== Caenorhabditis elegans nrde-3, Nuclear RNAi defective-3 protein ==

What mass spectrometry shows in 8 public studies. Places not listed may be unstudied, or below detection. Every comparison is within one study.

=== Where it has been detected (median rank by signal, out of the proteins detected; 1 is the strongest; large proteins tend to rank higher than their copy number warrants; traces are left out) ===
* embryo: #760 of 1900 (1 study)
* whole animal: #2800 of 6000 (1 study)
* whole organism: #3100 of 5200 (2 studies, 2900 to 3300)
* young adult: #3600 of 5400 (1 study)
* L4 larva: #4200 of 6000 (1 study)

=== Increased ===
* day 6 vs day 0, wild type [insoluble protein aggregates from Caenorhabditis elegans]: 4.1x (n=3)
* ufd-3 mutant vs wild type [whole Caenorhabditis elegans worms]: 2.4x (n=3)
* adult day 12 vs adult day 2, both control RNAi [whole adult Caenorhabditis elegans worms fed E. coli HT115]: 1.7x (n=5)